Title: Trypanosoma cruzi C4B63_63g88 Rib72 protein-like protein [A0A2V2V0W6]

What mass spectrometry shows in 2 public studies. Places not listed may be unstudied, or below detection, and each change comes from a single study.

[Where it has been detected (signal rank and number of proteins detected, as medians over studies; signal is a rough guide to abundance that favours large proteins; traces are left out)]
trypomastigotes; #1200 of 2300 (1 study)
cultured cells; #1800 of 3200 (1 study)
cultured cells (Trypanosoma cruzi with Rattus norvegicus); #1900 of 3100 (1 study)

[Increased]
Trypanosoma cruzi Sylvio X10 metacyclic trypomastigotes purified from culture vs Trypanosoma cruzi Sylvio X10 epimastigotes from axenic culture; metacyclic trypomastigotes vs epimastigotes: 2.7x (n=4)
Trypanosoma cruzi Sylvio X10 cell culture-derived trypomastigotes from infected H9-C2 cardiomyocyte cultures vs Trypanosoma cruzi Sylvio X10 epimastigotes from axenic culture; cell-derived trypomastigotes vs epimastigotes: 1.6x (n=4)